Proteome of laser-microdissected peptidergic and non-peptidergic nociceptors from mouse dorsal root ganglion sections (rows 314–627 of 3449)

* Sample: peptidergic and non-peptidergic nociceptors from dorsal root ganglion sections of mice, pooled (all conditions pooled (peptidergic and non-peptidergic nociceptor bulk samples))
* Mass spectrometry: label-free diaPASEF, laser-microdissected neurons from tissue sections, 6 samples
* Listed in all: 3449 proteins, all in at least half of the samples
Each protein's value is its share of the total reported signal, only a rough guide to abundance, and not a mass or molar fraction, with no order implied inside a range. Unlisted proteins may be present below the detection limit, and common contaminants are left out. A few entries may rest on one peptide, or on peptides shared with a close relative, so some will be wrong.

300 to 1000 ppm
Long-chain specific acyl-CoA dehydrogenase, mitochondrial (Acadl) [P51174]; Medium-chain specific acyl-CoA dehydrogenase, mitochondrial (Acadm) [P45952]; Very long-chain specific acyl-CoA dehydrogenase, mitochondrial (Acadvl) [P50544]; Acetyl-CoA acetyltransferase, cytosolic (Acat2) [Q8CAY6]; Actin, gamma-enteric smooth muscle (Actg2) [P63268]; Actin-related protein 2 (Actr2) [P61161]; Actin-related protein 3 (Actr3) [Q99JY9]; Adenosine kinase (Adk) [P55264]; Adenosylhomocysteinase (Ahcy) [P50247]; GTP:AMP phosphotransferase AK3, mitochondrial (Ak3) [Q9WTP7]; Aldo-keto reductase family 1 member A1 (Akr1a1) [Q9JII6]; Aldehyde dehydrogenase, mitochondrial (Aldh2) [P47738]; Fructose-bisphosphate aldolase C (Aldoc) [P05063].
Acidic leucine-rich nuclear phosphoprotein 32 family member A (Anp32a) [O35381]; Annexin A7 (Anxa7) [Q07076]; AP-2 complex subunit alpha-2 (Ap2a2) [P17427]; AP-2 complex subunit mu (Ap2m1) [P84091]; AP-2 complex subunit sigma (Ap2s1) [P62743]; Apolipoprotein E (Apoe) [P08226]; Aquaporin-1 (Aqp1) [Q02013]; ADP-ribosylation factor 5 (Arf5) [P84084]; ADP-ribosylation factor GTPase-activating protein 3 (Arfgap3) [Q9D8S3]; PRA1 family protein 3 (Arl6ip5) [Q8R5J9]; Actin-related protein 2/3 complex subunit 3 (Arpc3) [Q9JM76]; Actin-related protein 2/3 complex subunit 4 (Arpc4) [P59999]; Potassium-transporting ATPase alpha chain 1 (Atp4a) [Q64436].
ATP synthase F(1) complex subunit epsilon, mitochondrial (Atp5f1e) [P56382]; ATP synthase F(0) complex subunit e, mitochondrial (Atp5me) [Q06185]; ATP synthase peripheral stalk subunit d, mitochondrial (Atp5pd) [Q9DCX2]; ATP synthase peripheral stalk subunit F6, mitochondrial (Atp5pf) [P97450]; V-type proton ATPase subunit E 1 (Atp6v1e1) [P50518]; V-type proton ATPase subunit G 1 (Atp6v1g1) [Q9CR51]; Brain acid soluble protein 1 (Basp1) [Q91XV3]; B-cell receptor-associated protein 31 (Bcap31) [Q61335]; Biogenesis of lysosome-related organelles complex 1 subunit 2 (Bloc1s2) [Q9CWG9]; Transcription factor BTF3 homolog 4 (Btf3l4) [Q9CQH7]; Calcyclin-binding protein (Cacybp) [Q9CXW3]; Calcium-dependent secretion activator 1 (Cadps) [Q80TJ1]; Calcium/calmodulin-dependent protein kinase type II subunit gamma (Camk2g) [Q923T9].
Cullin-associated NEDD8-dissociated protein 1 (Cand1) [Q6ZQ38]; Calpain-2 catalytic subunit (Capn2) [O08529]; Caprin-1 (Caprin1) [Q60865]; F-actin-capping protein subunit alpha-2 (Capza2) [P47754]; Catalase (Cat) [P24270]; T-complex protein 1 subunit epsilon (Cct5) [P80316]; MICOS complex subunit Mic19 (Chchd3) [Q9CRB9]; CDGSH iron-sulfur domain-containing protein 1 (Cisd1) [Q91WS0]; Creatine kinase U-type, mitochondrial (Ckmt1) [P30275]; Calmegin (Clgn) [P52194]; Cytosolic non-specific dipeptidase (Cndp2) [Q9D1A2]; Calponin-3 (Cnn3) [Q9DAW9]; 2',3'-cyclic-nucleotide 3'-phosphodiesterase (Cnp) [P16330].
Collagen alpha-1(III) chain (Col3a1) [P08121]; Collagen alpha-1(VI) chain (Col6a1) [Q04857]; Collagen alpha-2(VI) chain (Col6a2) [Q02788]; Collagen, type VI, alpha 3 (Col6a3) [E9PWQ3]; Coatomer subunit gamma-2 (Copg2) [Q9QXK3]; Protein disulfide isomerase Creld1 (Creld1) [Q91XD7]; Cold shock domain-containing protein E1 (Csde1) [Q91W50]; Cathepsin D (Ctsd) [P18242]; Cytochrome b5 type B (Cyb5b) [Q9CQX2]; NADH-cytochrome b5 reductase 3 (Cyb5r3) [Q9DCN2]; Cytochrome c1, heme protein, mitochondrial (Cyc1) [Q9D0M3]; Dystroglycan 1 (Dag1) [Q62165]; Drebrin (Dbn1) [Q9QXS6].
Drebrin-like protein (Dbnl) [Q62418]; Serine/threonine-protein kinase DCLK1 (Dclk1) [Q9JLM8]; Decorin (Dcn) [P28654]; N(G),N(G)-dimethylarginine dimethylaminohydrolase 1 (Ddah1) [Q9CWS0]; 2,4-dienoyl-CoA reductase [(3E)-enoyl-CoA-producing], mitochondrial (Decr1) [Q9CQ62]; Dehydrogenase/reductase SDR family member 1 (Dhrs1) [Q99L04]; ATP-dependent RNA helicase A (Dhx9) [O70133]; Dihydrolipoyl dehydrogenase, mitochondrial (Dld) [O08749]; DnaJ homolog subfamily A member 2 (Dnaja2) [Q9QYJ0]; DnaJ homolog subfamily B member 11 (Dnajb11) [Q99KV1]; DnaJ homolog subfamily B member 7 (Dnajb7) [Q9QYI8]; Dynamin-1 (Dnm1) [P39053]; Dynamin-3 (Dnm3) [Q8BZ98].
Dystrophin-related protein 2 (Drp2) [Q05AA6]; Destrin (Dstn) [Q9R0P5]; Cytoplasmic dynein 1 intermediate chain 1 (Dync1i1) [O88485]; Elongation factor 1-alpha 2 (Eef1a2) [P62631]; Eukaryotic translation initiation factor 2 subunit 3, X-linked (Eif2s3x) [Q9Z0N1]; Eukaryotic translation initiation factor 3 subunit A (Eif3a) [P23116]; Eukaryotic translation initiation factor 3 subunit C (Eif3c) [Q8R1B4]; Eukaryotic translation initiation factor 3 subunit F (Eif3f) [Q9DCH4]; Eukaryotic translation initiation factor 3 subunit I (Eif3i) [Q9QZD9]; Eukaryotic translation initiation factor 3 subunit L (Eif3l) [Q8QZY1]; Eukaryotic initiation factor 4A-III (Eif4a3) [Q91VC3]; Eukaryotic translation initiation factor 4B (Eif4b) [Q8BGD9]; Eukaryotic translation initiation factor 4 gamma 1 (Eif4g1) [Q6NZJ6].
Eukaryotic translation initiation factor 4H (Eif4h) [Q9WUK2]; ER membrane protein complex subunit 4 (Emc4) [Q9CZX9]; Enamelin (Enam) [O55196]; Band 4.1-like protein 2 (Epb41l2) [O70318]; Extended synaptotagmin-1 (Esyt1) [Q3U7R1]; Phenylalanine--tRNA ligase alpha subunit (Farsa) [Q8C0C7]; F-box only protein 2 (Fbxo2) [Q80UW2]; Fumarate hydratase, mitochondrial (Fh) [P97807]; Peptidyl-prolyl cis-trans isomerase FKBP3 (Fkbp3) [Q62446]; Peptidyl-prolyl cis-trans isomerase FKBP4 (Fkbp4) [P30416]; Flotillin-1 (Flot1) [O08917]; Ferritin heavy chain (Fth1) [P09528]; Far upstream element-binding protein 1 (Fubp1) [Q91WJ8].
RNA-binding protein FXR2 (Fxr2) [Q9WVR4]; Ras GTPase-activating protein-binding protein 1 (G3bp1) [P97855]; Glucose-6-phosphate 1-dehydrogenase X (G6pdx) [Q00612]; Neutral alpha-glucosidase AB (Ganab) [Q8BHN3]; Glycine--tRNA ligase (Gars1) [Q9CZD3]; Glutamine amidotransferase-like class 1 domain-containing protein 3, mitochondrial (Gatd3) [Q9D172]; GRIP and coiled-coil domain-containing protein 2 (Gcc2) [Q8CHG3]; Rab GDP dissociation inhibitor alpha (Gdi1) [P50396]; Lactoylglutathione lyase (Glo1) [Q9CPU0]; Glutamate dehydrogenase 1, mitochondrial (Glud1) [P26443]; Golgi reassembly-stacking protein 2 (Gorasp2) [Q99JX3]; Aspartate aminotransferase, cytoplasmic (Got1) [P05201]; GRIP1-associated protein 1 (Gripap1) [Q8VD04].
Glutathione S-transferase Mu 1 (Gstm1) [P10649]; Histone H1.2 (H1-2) [P15864]; Intracellular hyaluronan-binding protein 4 (Habp4) [Q9JKS5]; Very-long-chain (3R)-3-hydroxyacyl-CoA dehydratase 3 (Hacd3) [Q8K2C9]; Hydroxyacyl-coenzyme A dehydrogenase, mitochondrial (Hadh) [Q61425]; Vigilin (Hdlbp) [Q8VDJ3]; Adenosine 5'-monophosphoramidase HINT2 (Hint2) [Q9D0S9]; Hydroxymethylglutaryl-CoA synthase, mitochondrial (Hmgcs2) [P54869]; Heme oxygenase 2 (Hmox2) [O70252]; Heterogeneous nuclear ribonucleoproteins C1/C2 (Hnrnpc) [Q9Z204]; Hypoxanthine-guanine phosphoribosyltransferase (Hprt1) [P00493]; Estradiol 17-beta-dehydrogenase 11 (Hsd17b11) [Q9EQ06]; Peroxisomal multifunctional enzyme type 2 (Hsd17b4) [P51660].
Heat shock 70 kDa protein 12A (Hspa12a) [Q8K0U4]; Basement membrane-specific heparan sulfate proteoglycan core protein (Hspg2) [Q05793]; Hypoxia up-regulated protein 1 (Hyou1) [Q9JKR6]; Isocitrate dehydrogenase [NAD] subunit alpha, mitochondrial (Idh3a) [Q9D6R2]; KH domain-containing, RNA-binding, signal transduction-associated protein 1 (Khdrbs1) [Q60749]; Far upstream element-binding protein 2 (Khsrp) [Q3U0V1]; Kinesin-like protein KIF21A (Kif21a) [Q9QXL2]; Kinesin heavy chain isoform 5A (Kif5a) [P33175]; Kinesin light chain 2 (Klc2) [O88448]; Kinectin (Ktn1) [Q61595]; Lysosome-associated membrane glycoprotein 2 (Lamp2) [P17047]; Ragulator complex protein LAMTOR4 (Lamtor4) [Q8CF66]; Leucine--tRNA ligase, cytoplasmic (Lars1) [Q8BMJ2].
Alpha-2-macroglobulin receptor-associated protein (Lrpap1) [P55302]; Cation-dependent mannose-6-phosphate receptor (M6pr) [P24668]; Microtubule-associated protein 1 light chain 3 alpha (Map1lc3a) [Q91VR7]; Mitogen-activated protein kinase kinase kinase 3 (Map3k3) [Q61084]; Microtubule-associated protein RP/EB family member 2 (Mapre2) [Q8R001]; Microtubule-associated protein RP/EB family member 3 (Mapre3) [Q6PER3]; Microtubule-associated protein tau (Mapt) [P10637]; Methionine--tRNA ligase, cytoplasmic (Mars1) [Q68FL6]; NADP-dependent malic enzyme (Me1) [P06801]; Methionine aminopeptidase 2 (Metap2) [O08663]; Mitochondrial carrier homolog 1 (Mtch1) [Q791T5]; Protein LYRIC (Mtdh) [Q80WJ7]; Major vault protein (Mvp) [Q9EQK5].
Myelin expression factor 2 (Myef2) [Q8C854]; Myosin-9 (Myh9) [Q8VDD5]; Myosin light chain 1/3, skeletal muscle isoform (Myl1) [P05977]; Nascent polypeptide-associated complex subunit alpha, muscle-specific form (Naca) [P70670]; Alpha-soluble NSF attachment protein (Napa) [Q9DB05]; Beta-soluble NSF attachment protein (Napb) [P28663]; Neurochondrin (Ncdn) [Q9Z0E0]; BOS complex subunit NCLN (Ncln) [Q8VCM8]; NADH dehydrogenase [ubiquinone] 1 alpha subcomplex subunit 13 (Ndufa13) [Q9ERS2]; Cytochrome c oxidase subunit NDUFA4 (Ndufa4) [Q62425]; Acyl carrier protein, mitochondrial (Ndufab1) [Q9CR21]; NADH dehydrogenase [ubiquinone] 1 beta subcomplex subunit 11, mitochondrial (Ndufb11) [O09111]; NADH-ubiquinone oxidoreductase 75 kDa subunit, mitochondrial (Ndufs1) [Q91VD9].
NADH dehydrogenase [ubiquinone] iron-sulfur protein 3, mitochondrial (Ndufs3) [Q9DCT2]; NADH dehydrogenase [ubiquinone] iron-sulfur protein 4, mitochondrial (Ndufs4) [Q9CXZ1]; Ubiquitin-like protein NEDD8 (Nedd8) [P29595]; Nidogen-1 (Nid1) [P10493]; Nucleoside diphosphate kinase B (Nme2) [Q01768]; Glycylpeptide N-tetradecanoyltransferase 1 (Nmt1) [O70310]; Non-POU domain-containing octamer-binding protein (Nono) [Q99K48]; Nucleophosmin (Npm1) [Q61937]; NSFL1 cofactor p47 (Nsfl1c) [Q9CZ44]; Nucleobindin-1 (Nucb1) [Q02819]; Nuclear migration protein nudC (Nudc) [O35685]; Ornithine aminotransferase, mitochondrial (Oat) [P29758]; Ubiquitin thioesterase OTUB1 (Otub1) [Q7TQI3].
Bifunctional phosphoribosylaminoimidazole carboxylase/phosphoribosylaminoimidazole succinocarboxamide synthetase (Paics) [Q9DCL9]; Parkinson disease protein 7 homolog (Park7) [Q99LX0]; Poly(rC)-binding protein 2 (Pcbp2) [Q61990]; Phosphoenolpyruvate carboxykinase [GTP], mitochondrial (Pck2) [Q8BH04]; Prenylcysteine oxidase 1-like (Pcyox1l) [Q8C7K6]; Pyridoxal-dependent decarboxylase domain-containing protein 1 (Pdxdc1) [Q99K01]; Phosphatidylethanolamine-binding protein 1 (Pebp1) [P70296]; ATP-dependent 6-phosphofructokinase, muscle type (Pfkm) [P47857]; ATP-dependent 6-phosphofructokinase, platelet type (Pfkp) [Q9WUA3]; Profilin-1 (Pfn1) [P62962]; Profilin-2 (Pfn2) [Q9JJV2]; Phosphoglycerate mutase 1 (Pgam1) [Q9DBJ1]; Membrane-associated progesterone receptor component 1 (Pgrmc1) [O55022].
1-phosphatidylinositol 4,5-bisphosphate phosphodiesterase beta-3 (Plcb3) [P51432]; Serine/threonine-protein phosphatase PP1-alpha catalytic subunit (Ppp1ca) [P62137]; Serine/threonine-protein phosphatase 2A catalytic subunit beta isoform (Ppp2cb) [P62715]; Serine/threonine-protein phosphatase 2A 65 kDa regulatory subunit A alpha isoform (Ppp2r1a) [Q76MZ3]; Protein phosphatase 3 catalytic subunit alpha (Ppp3ca) [P63328]; Thioredoxin-dependent peroxide reductase, mitochondrial (Prdx3) [P20108]; Peroxiredoxin-6 (Prdx6) [O08709]; Protein kinase C delta type (Prkcd) [P28867]; Glucosidase 2 subunit beta (Prkcsh) [O08795]; Protein arginine N-methyltransferase 5 (Prmt5) [Q8CIG8]; Prosaposin (Psap) [Q61207]; Proteasome subunit alpha type-3 (Psma3) [O70435]; Proteasome subunit alpha type-5 (Psma5) [Q9Z2U1].
Proteasome subunit alpha type-6 (Psma6) [Q9QUM9]; Proteasome subunit alpha type-7 (Psma7) [Q9Z2U0]; Proteasome subunit beta type-4 (Psmb4) [P99026]; 26S proteasome non-ATPase regulatory subunit 5 (Psmd5) [Q8BJY1]; 26S proteasome non-ATPase regulatory subunit 7 (Psmd7) [P26516]; Polypyrimidine tract-binding protein 2 (Ptbp2) [Q91Z31]; Prostaglandin E synthase 3 (Ptges3) [Q9R0Q7]; Parathymosin (Ptms) [Q9D0J8]; Transcriptional regulator protein Pur-beta (Purb) [O35295]; Glutamine--tRNA ligase (Qars1) [Q8BML9]; Ras-related protein Rab-1A (Rab1a) [P62821]; Ras-related protein Rab-2A (Rab2a) [P53994]; Ras-related protein Rab-5B (Rab5b) [P61021].
Ras-related protein Rab-7a (Rab7a) [P51150]; UV excision repair protein RAD23 homolog B (Rad23b) [P54728]; GTP-binding nuclear protein Ran (Ran) [P62827]; Rap1 GTPase-GDP dissociation stimulator 1 (Rap1gds1) [E9Q912]; RNA-binding protein 3 (Rbm3) [O89086]; Receptor expression-enhancing protein 1 (Reep1) [Q8BGH4]; Protein rogdi homolog (Rogdi) [Q3TDK6]; Large ribosomal subunit protein uL16 (Rpl10) [Q6ZWV3]; Large ribosomal subunit protein uL5 (Rpl11) [Q9CXW4]; Large ribosomal subunit protein eL20 (Rpl18a) [P62717]; Large ribosomal subunit protein eL24 (Rpl24) [Q8BP67]; Large ribosomal subunit protein eL29 (Rpl29) [P47915]; Large ribosomal subunit protein eL36 (Rpl36) [P47964].
Large ribosomal subunit protein uL18 (Rpl5) [P47962]; Large ribosomal subunit protein uL30 (Rpl7) [P14148]; Large ribosomal subunit protein uL6 (Rpl9) [P51410]; Large ribosomal subunit protein uL10 (Rplp0) [P14869]; Dolichyl-diphosphooligosaccharide--protein glycosyltransferase subunit 2 (Rpn2) [Q9DBG6]; Small ribosomal subunit protein eS10 (Rps10) [P63325]; Small ribosomal subunit protein uS19 (Rps15) [P62843]; Small ribosomal subunit protein uS10 (Rps20) [P60867]; Ribosome-binding protein 1 (Rrbp1) [Q99PL5]; Reticulon-4 (Rtn4) [Q99P72]; RNA transcription, translation and transport factor protein (RTRAF) [Q9CQE8]; Phosphatidylinositol-3-phosphatase SAC1 (Sacm1l) [Q9EP69]; Succinate dehydrogenase [ubiquinone] flavoprotein subunit, mitochondrial (Sdha) [Q8K2B3].
Vesicle-trafficking protein SEC22b (Sec22b) [O08547]; Protein transport protein Sec23A (Sec23a) [Q01405]; Splicing factor 1 (Sf1) [Q64213]; Sideroflexin-3 (Sfxn3) [Q91V61]; Beta-sarcoglycan (Sgcb) [P82349]; Sphingosine-1-phosphate lyase 1 (Sgpl1) [Q8R0X7]; Serine hydroxymethyltransferase, mitochondrial (Shmt2) [Q9CZN7]; S-phase kinase-associated protein 1 (Skp1) [Q9WTX5]; Mitochondrial 2-oxoglutarate/malate carrier protein (Slc25a11) [Q9CR62]; Electrogenic aspartate/glutamate antiporter SLC25A12, mitochondrial (Slc25a12) [Q8BH59]; Mitochondrial glutamate carrier 1 (Slc25a22) [Q9D6M3]; Staphylococcal nuclease domain-containing protein 1 (Snd1) [Q78PY7]; Small nuclear ribonucleoprotein Sm D2 (Snrpd2) [P62317].
Superoxide dismutase [Cu-Zn] (Sod1) [P08228]; Sorcin (Sri) [Q6P069]; Serine/arginine-rich splicing factor 1 (Srsf1) [Q6PDM2]; Serine/arginine-rich splicing factor 5 (Srsf5) [O35326]; Serine/arginine-rich splicing factor 7 (Srsf7) [Q8BL97]; Translocon-associated protein subunit alpha (Ssr1) [Q9CY50]; Stathmin-2 (Stmn2) [P55821]; Succinate--CoA ligase [ADP-forming] subunit beta, mitochondrial (Sucla2) [Q9Z2I9]; Surfeit locus protein 4 (Surf4) [Q64310]; Synemin (Synm) [Q70IV5]; TFG protein (Tfg) [Q9Z1A1]; Transforming growth factor-beta-induced protein ig-h3 (Tgfbi) [P82198]; Transmembrane channel-like protein 7 (Tmc7) [Q8C428].
Transmembrane emp24 domain-containing protein 10 (Tmed10) [Q9D1D4]; Transmembrane emp24 domain-containing protein 4 (Tmed4) [Q8R1V4]; Transmembrane emp24 domain-containing protein 9 (Tmed9) [Q99KF1]; Thymosin beta-10 (Tmsb10) [Q6ZWY8]; Thioredoxin-related transmembrane protein 2 (Tmx2) [Q9D710]; Protein disulfide-isomerase TMX3 (Tmx3) [Q8BXZ1]; Thioredoxin-related transmembrane protein 4 (Tmx4) [Q8C0L0]; Toll-interacting protein (Tollip) [Q9QZ06]; TOM1-like protein 2 (Tom1l2) [Q5SRX1]; Triosephosphate isomerase (Tpi1) [P17751]; Tropomyosin alpha-1 chain (Tpm1) [P58771]; Tropomyosin 3, related sequence 7 (Tpm3-rs7) [D3Z2H9]; Tripeptidyl-peptidase 2 (Tpp2) [Q64514].
Transcription intermediary factor 1-beta (Trim28) [Q62318]; E3 ubiquitin-protein ligase Trim36 (Trim36) [Q80WG7]; Tubulin beta-2B chain (Tubb2b) [Q9CWF2]; Splicing factor U2AF 35 kDa subunit (U2af1) [Q9D883]; Ubiquitin-conjugating enzyme E2 L3 (Ube2l3) [P68037]; NEDD8-conjugating enzyme Ubc12 (Ube2m) [P61082]; Cytochrome b-c1 complex subunit 2, mitochondrial (Uqcrc2) [Q9DB77]; Cytochrome b-c1 complex subunit Rieske, mitochondrial (Uqcrfs1) [Q9CR68]; General vesicular transport factor p115 (Uso1) [Q9Z1Z0]; Ubiquitin carboxyl-terminal hydrolase 14 (Usp14) [Q9JMA1]; Ubiquitin carboxyl-terminal hydrolase 5 (Usp5) [P56399]; Vinculin (Vcl) [Q64727]; Non-selective voltage-gated ion channel VDAC1 (Vdac1) [Q60932].
Vesicle transport through interaction with t-SNAREs homolog 1B (Vti1b) [O88384]; von Willebrand factor A domain-containing protein 1 (Vwa1) [Q8R2Z5]; WW domain-binding protein 2 (Wbp2) [P97765]; WD repeat-containing protein 1 (Wdr1) [O88342]; 14-3-3 protein theta (Ywhaq) [P68254].

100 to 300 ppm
Apoptosis inhibitor 5 (Api5) [O35841]; BAG family molecular chaperone regulator 3 (Bag3) [Q9JLV1]; Dolichyl-diphosphooligosaccharide--protein glycosyltransferase subunit DAD1 (Dad1) [P61804]; Eukaryotic translation initiation factor 3 subunit E (Eif3e) [P60229]; ELAV-like protein 1 (Elavl1) [P70372]; Flotillin-2 (Flot2) [Q60634]; Histidine--tRNA ligase, cytoplasmic (Hars1) [Q61035]; Isoleucine--tRNA ligase, mitochondrial (Iars2) [Q8BIJ6]; Protein kinase C and casein kinase substrate in neurons protein 1 (Pacsin1) [Q61644]; Phosphoglucomutase-1 (Pgm1) [Q9D0F9].